# Foxk1-deficient versus wild-type mouse CD8+ T cells after 48 h of CD3/CD28 stimulation

CD8+ T cells lacking the forkhead transcription factor Foxk1 were compared with wild-type cells after 48 hours of activation with anti-CD3/CD28. By this stage activated T cells are proliferating and expressing effector and co-stimulatory molecules.

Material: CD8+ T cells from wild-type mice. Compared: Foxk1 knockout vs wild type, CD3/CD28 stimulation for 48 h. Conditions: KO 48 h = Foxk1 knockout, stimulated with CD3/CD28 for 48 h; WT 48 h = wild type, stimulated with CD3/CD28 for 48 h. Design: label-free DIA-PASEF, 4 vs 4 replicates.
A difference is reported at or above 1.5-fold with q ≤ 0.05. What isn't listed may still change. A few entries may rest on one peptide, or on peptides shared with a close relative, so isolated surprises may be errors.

Of 7422 proteins compared, none was higher and 1 lower in “KO 48 h” than in “WT 48 h”.

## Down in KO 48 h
gene	protein	factor	q
Icos	Inducible T-cell costimulator	1.5-fold	0.04

The inducible co-stimulator ICOS, which is up-regulated on activated T cells, is modestly lower in the Foxk1-deficient cells.